# ELO3 Fatty acid elongase 3, Saccharomyces cerevisiae

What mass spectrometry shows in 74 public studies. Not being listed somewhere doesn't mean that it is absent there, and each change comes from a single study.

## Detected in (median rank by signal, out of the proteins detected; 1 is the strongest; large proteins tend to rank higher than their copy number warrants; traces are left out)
• cultured cells — no. 1000 of 3300 (59 studies, middle half 800 to 1400)
• colonies — no. 1300 of 2500 (1 study)
• meiotic cells — no. 1500 of 2600 (1 study)

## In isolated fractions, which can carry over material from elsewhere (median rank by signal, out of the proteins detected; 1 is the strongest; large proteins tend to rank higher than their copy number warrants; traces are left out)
• cultured cells, vacuolar membrane — no. 79 of 2600 (1 study)
• cultured cells, 6,000 g pellet — no. 130 of 4000 (1 study)
• cultured cells, 1,000 g pellet — no. 230 of 3900 (1 study)
• cultured cells, 12,000 g pellet — no. 220 of 3600 (1 study)
• cultured cells, ER membranes, Elo3 immunoisolation — no. 200 of 2100 (1 study)
• cultured cells, 3,000 g pellet — no. 270 of 3900 (1 study)
• cultured cells, vacuoles — no. 230 of 2000 (2 studies, 190 to 270)
• cultured cells, ER membranes, Rtn1 immunoisolation — no. 220 of 1600 (1 study)
• cultured cells, mitochondria — no. 420 of 3000 (3 studies, 290 to 490)
• cultured cells, insoluble fraction — no. 510 of 3000 (2 studies, 450 to 560)
• cultured cells, 24,000 g pellet — no. 600 of 3400 (1 study)
• cultured cells, nucleus — no. 690 of 3300 (1 study)
• cultured cells, carbonate-washed membranes — no. 710 of 2900 (1 study)

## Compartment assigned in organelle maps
• endoplasmic reticulum — yeast cells

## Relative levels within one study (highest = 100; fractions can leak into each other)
• fractions of cultured cells: ER membranes, Rtn1 immunoisolation 100, carbonate-washed membranes 19, crude membranes 8, whole 4
• fractions of cultured cells: 6,000 g pellet 100, 1,000 g pellet 70, 3,000 g pellet 61, 12,000 g pellet 49, down to 78,000 g pellet 1

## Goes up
• Saccharomyces cerevisiae bioethanol strain Ethanol Red grown in anaerobic glucose-limited chemostats; 12 °C vs 30 °C: 4.7-fold (n=3)
• Saccharomyces cerevisiae cells; 2 h recovery vs YPE growth, wild type: 1.7-fold (n=3)
• Saccharomyces cerevisiae BY4741 yeast cells; spe1 deletion vs wild type, both under 6 h nitrogen starvation: 1.7-fold (n=4)

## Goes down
• Saccharomyces cerevisiae cells; 37 °C for 60 min vs 25 °C, Hsf1-depleted Msn2/4-deleted cells: 1.9-fold (n=3)
• clarified lysate of Saccharomyces cerevisiae BY4742 cells from log-phase culture; desiccated and rehydrated soluble fraction vs total lysate: 5.6-fold (n=3)
• whole-cell homogenate of Saccharomyces cerevisiae (strain SSY122) cells grown in SCD medium; 8 mM DTT (2 h) vs untreated: 1.7-fold (n=3)
• Saccharomyces cerevisiae cells; ethanol vs glucose as carbon source, wild type: 1.9-fold (n=4)

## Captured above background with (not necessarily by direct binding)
• anti-ALFA pull-downs from Saccharomyces cerevisiae cells; ALFA-tagged Lcb1 pull-down vs untagged control pull-down: 2.7-fold (n=3)
• anti-ALFA pull-downs from Saccharomyces cerevisiae cells; ALFA-tagged Lcb1 lacking transmembrane helix 1 pull-down vs untagged control pull-down: 2.2-fold (n=3)
• pull-downs from Saccharomyces cerevisiae cell lysates; microcystin-LR beads (rapamycin-treated cells) vs empty beads: 2.4-fold (n=3)
• pull-downs from Saccharomyces cerevisiae cell lysates; microcystin-LR beads (exponentially growing cells) vs empty beads: 2.4-fold (n=3)

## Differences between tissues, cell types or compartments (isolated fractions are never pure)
• high-speed sedimentation fractions of cross-linked lysate of Saccharomyces cerevisiae cells expressing Myc-tagged Tpk3; pellet vs supernatant fraction, unstressed: 3.6-fold higher (n=3)
• Saccharomyces cerevisiae cells expressing Elo3 bait grown in SCD complete medium; Elo3-isolated ER membranes vs whole cell lysate: 24-fold higher (n=3)
• Saccharomyces cerevisiae cells expressing Rtn1 bait grown in SCD complete medium; Rtn1-isolated ER membranes vs whole cell lysate: 14-fold higher (n=3)

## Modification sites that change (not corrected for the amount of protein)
• S341 phosphorylation (P40319): Saccharomyces cerevisiae wild-type cells grown in synthetic dextrose complete medium; nitrogen starvation vs exponential growth, wild type: 1.6-fold lower (n=6)